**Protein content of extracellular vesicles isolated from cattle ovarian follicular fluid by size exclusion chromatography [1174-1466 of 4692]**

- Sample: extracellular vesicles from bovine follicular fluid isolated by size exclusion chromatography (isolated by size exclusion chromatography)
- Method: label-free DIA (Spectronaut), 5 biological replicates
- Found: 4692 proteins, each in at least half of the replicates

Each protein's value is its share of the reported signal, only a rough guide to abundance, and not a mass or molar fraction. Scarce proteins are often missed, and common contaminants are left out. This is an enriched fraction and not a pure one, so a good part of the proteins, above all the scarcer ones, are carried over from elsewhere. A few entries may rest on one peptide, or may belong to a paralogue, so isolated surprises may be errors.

| Rank | Symbol | Name | Share (ppm) | Seen in |
| --- | --- | --- | --- | --- |
| 1174 | CCDC8 | Coiled-coil domain containing 8 | 99 | 5/5 |
| 1175 | LMNB2 | Lamin B2 | 99 | 5/5 |
| 1176 | NAGPA | N-acetylglucosamine-1-phosphodiester alpha-N-acetylglucosaminidase | 99 | 5/5 |
| 1177 | POFUT2 | GDP-fucose protein O-fucosyltransferase 2 | 99 | 5/5 |
| 1178 | TRIM25 | Tripartite motif containing 25 | 99 | 5/5 |
| 1179 | SRSF6 | Serine and arginine rich splicing factor 6 | 99 | 5/5 |
| 1180 | F9 | Coagulation factor IX | 99 | 5/5 |
| 1181 | SNAP23 | Synaptosomal-associated protein | 99 | 5/5 |
| 1182 | FAM98B | Family with sequence similarity 98 member B | 99 | 5/5 |
| 1183 | ESYT1 | Extended synaptotagmin 1 | 99 | 5/5 |
| 1184 | STIP1 | Stress induced phosphoprotein 1 | 99 | 5/5 |
| 1185 | LOC113882058 | BOLA class I histocompatibility antigen, alpha chain BL3-6 | 99 | 5/5 |
| 1186 | LOC113897311 | Ras-related GTP-binding protein | 99 | 5/5 |
| 1187 | TUBGCP3 | Gamma-tubulin complex component | 99 | 5/5 |
| 1188 | BROX | BRO1 domain-containing protein BROX | 98 | 5/5 |
| 1189 | LARP1 | La ribonucleoprotein 1, translational regulator | 98 | 5/5 |
| 1190 | NAA35 | N-alpha-acetyltransferase 35, NatC auxiliary subunit | 98 | 5/5 |
| 1191 | EXOSC4 | Exosome component 4 | 98 | 5/5 |
| 1192 | EIF3H | Eukaryotic translation initiation factor 3 subunit H | 98 | 5/5 |
| 1193 | U2AF1 | U2 small nuclear RNA auxiliary factor 1 | 98 | 5/5 |
| 1194 | PRPSAP2 | Phosphoribosyl pyrophosphate synthetase associated protein 2 | 98 | 5/5 |
| 1195 | ABCF1 | ATP binding cassette subfamily F member 1 | 98 | 5/5 |
| 1196 | SUB1 | Activated RNA polymerase II transcriptional coactivator p15 | 98 | 5/5 |
| 1197 | PI4K2A | Phosphatidylinositol 4-kinase type 2 | 97 | 5/5 |
| 1198 | PRKAG1 | Protein kinase AMP-activated non-catalytic subunit gamma 1 | 97 | 5/5 |
| 1199 | QSOX2 | Sulfhydryl oxidase | 97 | 5/5 |
| 1200 | XPO7 | Exportin 7 | 97 | 5/5 |
| 1201 | G3BP1 | G3BP stress granule assembly factor 1 | 97 | 5/5 |
| 1202 | ABCF2 | ATP binding cassette subfamily F member 2 | 97 | 5/5 |
| 1203 | LRRC57 | Leucine rich repeat containing 57 | 97 | 5/5 |
| 1204 | PEF1 | Penta-EF-hand domain containing 1 | 97 | 5/5 |
| 1205 | ARL3 | ADP ribosylation factor like GTPase 3 | 96 | 5/5 |
| 1206 | POLR2E | DNA-directed RNA polymerase II subunit E | 96 | 5/5 |
| 1207 | SAMD5 | Sterile alpha motif domain containing 5 | 96 | 3/5 |
| 1208 | PLBD2 | Phospholipase B-like | 96 | 5/5 |
| 1209 | NPC1 | NPC intracellular cholesterol transporter 1 | 96 | 5/5 |
| 1210 | KHSRP | KH-type splicing regulatory protein | 96 | 5/5 |
| 1211 | POMGNT1 | Protein O-linked-mannose beta-1,2-N-acetylglucosaminyltransferase | 96 | 5/5 |
| 1212 | RDH11 | Retinol dehydrogenase 11 | 96 | 5/5 |
| 1213 | ANGPT2 | Angiopoietin 2 | 96 | 5/5 |
| 1214 | CD151 | Tetraspanin | 96 | 5/5 |
| 1215 | EIF4E | Eukaryotic translation initiation factor 4E | 96 | 5/5 |
| 1216 | LOC113886115 | Interferon-induced transmembrane protein 3-like | 96 | 5/5 |
| 1217 | GDI2 | Rab GDP dissociation inhibitor | 96 | 5/5 |
| 1218 | TRAPPC3 | Trafficking protein particle complex 3 | 96 | 5/5 |
| 1219 | RPS19 | Small ribosomal subunit protein eS19 | 95 | 5/5 |
| 1220 | GSPT1 | G1 to S phase transition 1 | 95 | 5/5 |
| 1221 | INSL3 | Insulin-like 3 | 95 | 5/5 |
| 1222 | NAP1L1 | Nucleosome assembly protein 1 like 1 | 95 | 5/5 |
| 1223 | EML6 | EMAP like 6 | 95 | 5/5 |
| 1224 | LRRC59 | Leucine rich repeat containing 59 | 95 | 5/5 |
| 1225 | MCM6 | DNA replication licensing factor MCM6 | 95 | 5/5 |
| 1226 | RRBP1 | Ribosome binding protein 1 | 95 | 5/5 |
| 1227 | LOC113875586 | Serine/threonine-protein phosphatase 2A 65 kDa regulatory subunit A alpha isoform-like | 95 | 5/5 |
| 1228 | CHP1 | Calcineurin like EF-hand protein 1 | 95 | 5/5 |
| 1229 | PALD1 | Phosphatase domain containing paladin 1 | 95 | 5/5 |
| 1230 | AIMP2 | Aminoacyl tRNA synthase complex-interacting multifunctional protein 2 | 95 | 5/5 |
| 1231 | ARL15 | ADP ribosylation factor like GTPase 15 | 95 | 5/5 |
| 1232 | ACACA | Acetyl-CoA carboxylase 1 | 95 | 5/5 |
| 1233 | TMEM230 | Transmembrane protein 230 | 94 | 5/5 |
| 1234 | EDC4 | Enhancer of mRNA-decapping protein 4 | 94 | 5/5 |
| 1235 | MAGT1 | Magnesium transporter 1 | 94 | 5/5 |
| 1236 | VPS37C | VPS37C subunit of ESCRT-I | 94 | 5/5 |
| 1237 | ADK | Adenosine kinase | 94 | 5/5 |
| 1238 | RAB35 | RAB35, member RAS oncogene family | 94 | 5/5 |
| 1239 | JAM3 | Junctional adhesion molecule 3 | 94 | 5/5 |
| 1240 | RAB13 | RAB13, member RAS oncogene family | 94 | 5/5 |
| 1241 | ARHGAP36 | Rho GTPase activating protein 36 | 94 | 5/5 |
| 1242 | LOX | Lysyl oxidase homolog | 94 | 5/5 |
| 1243 | RHOT2 | Mitochondrial Rho GTPase | 94 | 5/5 |
| 1244 | ATP2B4 | Calcium-transporting ATPase | 94 | 5/5 |
| 1245 | LOC113881522 | Complement C4-like | 93 | 5/5 |
| 1246 | PAFAH1B1 | Platelet-activating factor acetylhydrolase IB subunit alpha | 93 | 5/5 |
| 1247 | GALNS | Adenine phosphoribosyltransferase | 93 | 5/5 |
| 1248 | ZDHHC14 | Palmitoyltransferase | 93 | 5/5 |
| 1249 | PSPC1 | Paraspeckle component 1 | 93 | 5/5 |
| 1250 | PFDN2 | Prefoldin subunit 2 | 93 | 5/5 |
| 1251 | MSH6 | DNA mismatch repair protein | 93 | 5/5 |
| 1252 | SOD1 | Superoxide dismutase | 92 | 5/5 |
| 1253 | KLKB1 | Kallikrein B1 | 92 | 5/5 |
| 1254 | PRPF31 | U4/U6 small nuclear ribonucleoprotein Prp31 | 92 | 5/5 |
| 1255 | RBMX | RNA binding motif protein X-linked | 92 | 5/5 |
| 1256 | MRE11 | Double-strand break repair protein | 92 | 5/5 |
| 1257 | CHSY1 | Hexosyltransferase | 92 | 5/5 |
| 1258 | EHD1 | EH domain containing 1 | 92 | 5/5 |
| 1259 | FETUB | Fetuin B | 92 | 5/5 |
| 1260 | MAPK1IP1L | Mitogen-activated protein kinase 1 interacting protein 1 like | 92 | 5/5 |
| 1261 | A0A4W2HDJ8 | Sushi domain-containing protein | 92 | 5/5 |
| 1262 | TMEM165 | GDT1 family protein | 92 | 5/5 |
| 1263 | MMP23B | Matrix metallopeptidase 23B | 92 | 5/5 |
| 1264 | TSNARE1 | t-SNARE domain containing 1 | 92 | 5/5 |
| 1265 | FXR1 | RNA-binding protein FXR1 | 91 | 5/5 |
| 1266 | SNRPA1 | Small nuclear ribonucleoprotein polypeptide A' | 91 | 5/5 |
| 1267 | ACTR2 | Actin related protein 2 | 91 | 5/5 |
| 1268 | ACOT7 | Acyl-CoA thioesterase 7 | 91 | 5/5 |
| 1269 | CD47 | Leukocyte surface antigen CD47 | 91 | 5/5 |
| 1270 | SRP72 | Signal recognition particle subunit SRP72 | 91 | 5/5 |
| 1271 | VPS4B | vesicle-fusing ATPase | 91 | 5/5 |
| 1272 | NSDHL | NAD(P) dependent steroid dehydrogenase-like | 91 | 5/5 |
| 1273 | CADM1 | Cell adhesion molecule 1 | 91 | 5/5 |
| 1274 | SYNE1 | Spectrin repeat containing nuclear envelope protein 1 | 91 | 5/5 |
| 1275 | BASP1 | Brain abundant membrane attached signal protein 1 | 91 | 5/5 |
| 1276 | SSPN | Sarcospan | 91 | 5/5 |
| 1277 | BCL2L2 | BCL2 like 2 | 90 | 5/5 |
| 1278 | SDC4 | Syndecan | 90 | 5/5 |
| 1279 | TRA2B | Transformer 2 beta homolog | 90 | 5/5 |
| 1280 | PCYOX1L | Prenylcysteine oxidase 1 like | 90 | 5/5 |
| 1281 | CFAP20 | Cilia and flagella associated protein 20 | 90 | 5/5 |
| 1282 | UFL1 | E3 UFM1-protein ligase 1 | 90 | 5/5 |
| 1283 | SEPTIN2 | Septin | 90 | 5/5 |
| 1284 | RBM4 | RNA-binding protein 4 | 90 | 5/5 |
| 1285 | NACA | Nascent polypeptide associated complex subunit alpha | 90 | 5/5 |
| 1286 | XPO1 | Exportin 1 | 90 | 5/5 |
| 1287 | FKBP5 | peptidylprolyl isomerase | 90 | 5/5 |
| 1288 | MESD | LRP chaperone MESD | 89 | 5/5 |
| 1289 | SERPINF1 | Serpin family F member 1 | 89 | 5/5 |
| 1290 | OPLAH | 5-oxoprolinase, ATP-hydrolysing | 89 | 5/5 |
| 1291 | ABR | Active breakpoint cluster region-related protein | 89 | 5/5 |
| 1292 | MASP2 | Mannan binding lectin serine peptidase 2 | 89 | 5/5 |
| 1293 | TKT | Transketolase | 89 | 5/5 |
| 1294 | COL1A1 | Collagen type I alpha 1 chain | 89 | 5/5 |
| 1295 | SERPINA6 | Serpin family A member 6 | 89 | 5/5 |
| 1296 | PRICKLE2 | Proteasome 26S subunit, non-ATPase 6 | 89 | 5/5 |
| 1297 | DECR1 | 2,4-dienoyl-CoA reductase 1 | 89 | 5/5 |
| 1298 | MGAM | Maltase-glucoamylase | 89 | 5/5 |
| 1299 | FUBP1 | Far upstream element binding protein 1 | 88 | 5/5 |
| 1300 | LOC113881567 | BOLA class I histocompatibility antigen, alpha chain BL3-7-like | 88 | 5/5 |
| 1301 | VCL | Vinculin | 88 | 5/5 |
| 1302 | LAS1L | LAS1 like ribosome biogenesis factor | 88 | 5/5 |
| 1303 | DNM1L | Dynamin 1 like | 88 | 5/5 |
| 1304 | STOM | Stomatin | 88 | 5/5 |
| 1305 | RENBP | N-acylglucosamine 2-epimerase | 88 | 5/5 |
| 1306 | ALDH7A1 | aldehyde dehydrogenase (NAD(+)) | 88 | 5/5 |
| 1307 | ILF2 | Interleukin enhancer binding factor 2 | 88 | 5/5 |
| 1308 | PYGL | Alpha-1,4 glucan phosphorylase | 88 | 5/5 |
| 1309 | TMEM43 | Transmembrane protein 43 | 88 | 5/5 |
| 1310 | LOC113903074 | Copine-1 | 88 | 5/5 |
| 1311 | RHOG | Ras homolog family member G | 88 | 5/5 |
| 1312 | UBE2D2 | Ubiquitin conjugating enzyme E2 D2 | 88 | 4/5 |
| 1313 | ITGB5 | Integrin beta | 88 | 5/5 |
| 1314 | PLOD2 | procollagen-lysine 5-dioxygenase | 87 | 5/5 |
| 1315 | MEST | Mesoderm specific transcript | 87 | 5/5 |
| 1316 | LOC113891147 | Putative RNA-binding protein Luc7-like 2 | 87 | 5/5 |
| 1317 | KCNE5 | Potassium voltage-gated channel subfamily E regulatory subunit 5 | 87 | 5/5 |
| 1318 | PROC | Protein C, inactivator of coagulation factors Va and VIIIa | 87 | 5/5 |
| 1319 | SMC4 | Structural maintenance of chromosomes protein | 87 | 5/5 |
| 1320 | HNRNPR | Heterogeneous nuclear ribonucleoprotein R | 87 | 5/5 |
| 1321 | PLOD3 | procollagen-lysine 5-dioxygenase | 87 | 5/5 |
| 1322 | LSM3 | U6 snRNA-associated Sm-like protein LSm3 | 87 | 5/5 |
| 1323 | HAPLN1 | Hyaluronan and proteoglycan link protein 1 | 87 | 5/5 |
| 1324 | SPATA5 | Spermatogenesis associated 5 | 87 | 5/5 |
| 1325 | CPB2 | Carboxypeptidase B2 | 87 | 5/5 |
| 1326 | POGLUT2 | Protein O-glucosyltransferase 2 | 87 | 5/5 |
| 1327 | ENTPD1 | Ectonucleoside triphosphate diphosphohydrolase 1 | 86 | 5/5 |
| 1328 | MAT2A | S-adenosylmethionine synthase | 86 | 5/5 |
| 1329 | RHOC | Ras homolog family member C | 86 | 5/5 |
| 1330 | SMS | Spermine synthase | 86 | 5/5 |
| 1331 | LPL | Lipoprotein lipase | 86 | 5/5 |
| 1332 | WDR26 | WD repeat domain 26 | 86 | 5/5 |
| 1333 | RYR1 | Ryanodine receptor 1 | 86 | 5/5 |
| 1334 | SMOC2 | SPARC related modular calcium binding 2 | 86 | 5/5 |
| 1335 | GAK | Cyclin G associated kinase | 85 | 5/5 |
| 1336 | LOC113892977 | Lysozyme C, milk isozyme | 85 | 5/5 |
| 1337 | POLR2C | RNA polymerase II subunit C | 85 | 5/5 |
| 1338 | SEC23B | Protein transport protein SEC23 | 85 | 5/5 |
| 1339 | LOC113897706 | Alpha-1-acid glycoprotein | 85 | 5/5 |
| 1340 | CTNND1 | Catenin delta 1 | 85 | 5/5 |
| 1341 | CUL5 | Cullin 5 | 85 | 5/5 |
| 1342 | C2CD5 | C2 calcium dependent domain containing 5 | 85 | 5/5 |
| 1343 | ETFB | Electron transfer flavoprotein subunit beta | 85 | 5/5 |
| 1344 | CNNM3 | Metal transporter | 85 | 5/5 |
| 1345 | ANAPC7 | Anaphase promoting complex subunit 7 | 85 | 5/5 |
| 1346 | TSPAN5 | Tetraspanin | 85 | 5/5 |
| 1347 | HPSE | Heparanase | 85 | 5/5 |
| 1348 | CORO1A | Coronin | 85 | 5/5 |
| 1349 | PRCP | Prolylcarboxypeptidase | 84 | 5/5 |
| 1350 | CTBP1 | C-terminal binding protein 1 | 84 | 5/5 |
| 1351 | COG5 | Conserved oligomeric Golgi complex subunit 5 | 84 | 5/5 |
| 1352 | SLC38A1 | Solute carrier family 38 member 1 | 84 | 5/5 |
| 1353 | PLD3 | Phospholipase D family member 3 | 84 | 5/5 |
| 1354 | HSPA13 | Heat shock 70 kDa protein 13 | 84 | 5/5 |
| 1355 | STUM | Stum, mechanosensory transduction mediator homolog | 84 | 5/5 |
| 1356 | EPHB4 | receptor protein-tyrosine kinase | 84 | 5/5 |
| 1357 | PLCH1 | Phosphoinositide phospholipase C | 84 | 5/5 |
| 1358 | GEMIN7 | Gem nuclear organelle associated protein 7 | 84 | 5/5 |
| 1359 | DDB1 | DNA damage-binding protein 1 | 84 | 5/5 |
| 1360 | MYO1C | Myosin IC | 84 | 5/5 |
| 1361 | CYBRD1 | Cytochrome b reductase 1 | 84 | 5/5 |
| 1362 | TMEM33 | Transmembrane protein 33 | 83 | 5/5 |
| 1363 | CDK1 | Cyclin dependent kinase 1 | 83 | 5/5 |
| 1364 | SH3GL1 | SH3 domain containing GRB2 like 1, endophilin A2 | 83 | 5/5 |
| 1365 | EXOC3 | Exocyst complex component 3 | 83 | 5/5 |
| 1366 | PLPP3 | Phospholipid phosphatase 3 | 83 | 5/5 |
| 1367 | AHCYL1 | Adenosylhomocysteinase like 1 | 83 | 5/5 |
| 1368 | CFP | Complement factor properdin | 83 | 5/5 |
| 1369 | ITGB6 | Integrin beta | 83 | 5/5 |
| 1370 | GDI1 | Rab GDP dissociation inhibitor | 83 | 5/5 |
| 1371 | A0A4W2F583 | L1 transposable element RRM domain-containing protein | 83 | 4/5 |
| 1372 | RBM14 | RNA binding motif protein 14 | 83 | 5/5 |
| 1373 | C1QTNF6 | C1q and TNF related 6 | 83 | 5/5 |
| 1374 | IFT57 | Intraflagellar transport protein 57 homolog | 83 | 5/5 |
| 1375 | NCEH1 | Neutral cholesterol ester hydrolase 1 | 83 | 5/5 |
| 1376 | NTAQ1 | Protein N-terminal glutamine amidohydrolase | 83 | 5/5 |
| 1377 | ARL8B | ADP ribosylation factor like GTPase 8B | 82 | 5/5 |
| 1378 | MANF | Mesencephalic astrocyte derived neurotrophic factor | 82 | 5/5 |
| 1379 | UBE3A | Ubiquitin-protein ligase E3A | 82 | 5/5 |
| 1380 | OGT | UDP-N-acetylglucosamine--peptide N-acetylglucosaminyltransferase 110 kDa subunit | 82 | 5/5 |
| 1381 | UGDH | UDP-glucose 6-dehydrogenase | 82 | 5/5 |
| 1382 | RNF40 | E3 ubiquitin protein ligase | 82 | 5/5 |
| 1383 | DOCK5 | Dedicator of cytokinesis 5 | 82 | 5/5 |
| 1384 | NQO2 | N-ribosyldihydronicotinamide:quinone reductase 2 | 82 | 5/5 |
| 1385 | KPNA6 | Importin subunit alpha | 82 | 5/5 |
| 1386 | A0A4W2FSI3 | Ig-like domain-containing protein | 82 | 5/5 |
| 1387 | TAGLN | Transgelin | 82 | 5/5 |
| 1388 | SRSF5 | Serine and arginine rich splicing factor 5 | 81 | 5/5 |
| 1389 | WDR91 | WD repeat-containing protein 91 | 81 | 5/5 |
| 1390 | DYNLT3 | Dynein light chain Tctex-type 3 | 81 | 5/5 |
| 1391 | TMEM168 | Transmembrane protein 168 | 81 | 5/5 |
| 1392 | LOC113906936 | Membrane cofactor protein | 81 | 5/5 |
| 1393 | CSNK2B | Casein kinase II subunit beta | 81 | 5/5 |
| 1394 | FN3KRP | protein-ribulosamine 3-kinase | 81 | 5/5 |
| 1395 | ECPAS | Ecm29 proteasome adaptor and scaffold | 81 | 5/5 |
| 1396 | NIPAL1 | NIPA like domain containing 1 | 81 | 5/5 |
| 1397 | RHBG | Rh family B glycoprotein | 81 | 5/5 |
| 1398 | PIGG | GPI ethanolamine phosphate transferase 2 | 81 | 5/5 |
| 1399 | PGAM1 | Phosphoglycerate mutase | 81 | 5/5 |
| 1400 | IPO5 | Importin 5 | 81 | 5/5 |
| 1401 | TNS3 | Tensin 3 | 81 | 5/5 |
| 1402 | LOC113892682 | Protein HP-25 homolog 1 | 81 | 5/5 |
| 1403 | FOXL2 | Forkhead box protein L2 | 81 | 5/5 |
| 1404 | FMOD | Fibromodulin | 81 | 5/5 |
| 1405 | SCAMP4 | Secretory carrier-associated membrane protein | 80 | 5/5 |
| 1406 | SUMO2 | Small ubiquitin-related modifier | 80 | 5/5 |
| 1407 | LRRC40 | Leucine rich repeat containing 40 | 80 | 5/5 |
| 1408 | GORASP1 | Golgi reassembly stacking protein 1 | 80 | 5/5 |
| 1409 | XPO5 | Exportin 5 | 80 | 5/5 |
| 1410 | ASNS | Asparagine synthetase [glutamine-hydrolyzing] | 80 | 5/5 |
| 1411 | DYNC1I2 | Dynein cytoplasmic 1 intermediate chain 2 | 80 | 5/5 |
| 1412 | CFHR5 | Complement factor H-related protein 5-like | 80 | 5/5 |
| 1413 | TMEM63A | Transmembrane protein 63A | 80 | 5/5 |
| 1414 | SEC61A2 | SEC61 translocon alpha 2 subunit | 80 | 5/5 |
| 1415 | ATP6V1H | V-type proton ATPase subunit H | 79 | 5/5 |
| 1416 | TUBG1 | Tubulin gamma chain | 79 | 5/5 |
| 1417 | VAMP8 | Vesicle associated membrane protein 8 | 79 | 5/5 |
| 1418 | RCC2 | Regulator of chromosome condensation 2 | 79 | 5/5 |
| 1419 | HCFC1 | Host cell factor C1 | 79 | 5/5 |
| 1420 | VNN1 | Pantetheinase | 79 | 5/5 |
| 1421 | MINDY3 | Ubiquitin carboxyl-terminal hydrolase MINDY | 79 | 5/5 |
| 1422 | CDK7 | Cyclin-dependent kinase 7 | 79 | 4/5 |
| 1423 | HAT1 | Histone acetyltransferase type B catalytic subunit | 79 | 5/5 |
| 1424 | DNAJC5 | TPD52 like 2 | 79 | 5/5 |
| 1425 | ACO2 | Aconitate hydratase, mitochondrial | 79 | 5/5 |
| 1426 | HNRNPAB | Heterogeneous nuclear ribonucleoprotein A/B | 79 | 5/5 |
| 1427 | SLC39A11 | Solute carrier family 39 member 11 | 79 | 5/5 |
| 1428 | CHST11 | Carbohydrate sulfotransferase | 78 | 5/5 |
| 1429 | LAMTOR3 | Ragulator complex protein LAMTOR3 | 78 | 5/5 |
| 1430 | MSN | Moesin | 78 | 5/5 |
| 1431 | TC2N | Fibulin 5 | 78 | 5/5 |
| 1432 | TSPAN9 | Tetraspanin | 78 | 5/5 |
| 1433 | A0A4W2HBQ4 | V-type proton ATPase proteolipid subunit | 78 | 5/5 |
| 1434 | PFKM | ATP-dependent 6-phosphofructokinase | 78 | 5/5 |
| 1435 | FUS | FUS RNA binding protein | 78 | 5/5 |
| 1436 | ARHGAP1 | Rho GTPase activating protein 1 | 78 | 5/5 |
| 1437 | NAGA | Alpha-galactosidase | 78 | 5/5 |
| 1438 | PLAA | Phospholipase A2 activating protein | 78 | 5/5 |
| 1439 | CDC37 | Hsp90 co-chaperone Cdc37 | 78 | 5/5 |
| 1440 | ELP3 | Elongator complex protein 3 | 78 | 5/5 |
| 1441 | MVB12A | Multivesicular body subunit 12A | 78 | 5/5 |
| 1442 | SF3A3 | Splicing factor 3a subunit 3 | 78 | 5/5 |
| 1443 | NUB1 | Negative regulator of ubiquitin like proteins 1 | 78 | 5/5 |
| 1444 | RPS12 | 40S ribosomal protein S12 | 77 | 5/5 |
| 1445 | STX3 | Syntaxin 3 | 77 | 5/5 |
| 1446 | ALG9 | Mannosyltransferase | 77 | 5/5 |
| 1447 | ADGRG2 | Adhesion G protein-coupled receptor G2 | 77 | 5/5 |
| 1448 | XRCC5 | X-ray repair cross complementing 5 | 77 | 5/5 |
| 1449 | TUBA1C | Tubulin alpha chain | 77 | 5/5 |
| 1450 | KCTD10 | Potassium channel tetramerization domain containing 10 | 77 | 5/5 |
| 1451 | YIPF4 | Protein YIPF | 77 | 5/5 |
| 1452 | EEFSEC | Eukaryotic elongation factor, selenocysteine-tRNA specific | 77 | 5/5 |
| 1453 | APOH | Beta-2-glycoprotein 1 | 77 | 5/5 |
| 1454 | APOM | Apolipoprotein M | 77 | 5/5 |
| 1455 | RPL37A | Ribosomal protein L37a | 77 | 5/5 |
| 1456 | SH3GL3 | SH3 domain containing GRB2 like 3, endophilin A3 | 77 | 5/5 |
| 1457 | EHD3 | EH domain containing 3 | 77 | 5/5 |
| 1458 | GOLM1 | Golgi membrane protein 1 | 77 | 5/5 |
| 1459 | SRP54 | Signal recognition particle 54 kDa protein | 77 | 5/5 |
| 1460 | GTPBP1 | GTP binding protein 1 | 77 | 5/5 |
| 1461 | CMTM8 | CKLF like MARVEL transmembrane domain containing 7 | 76 | 5/5 |
| 1462 | CTPS1 | CTP synthase | 76 | 5/5 |
| 1463 | ANPEP | Aminopeptidase | 76 | 5/5 |
| 1464 | IPO4 | Importin 4 | 76 | 5/5 |
| 1465 | TMEM51 | Transmembrane protein 51 | 76 | 5/5 |
| 1466 | GLCE | heparosan-N-sulfate-glucuronate 5-epimerase | 76 | 5/5 |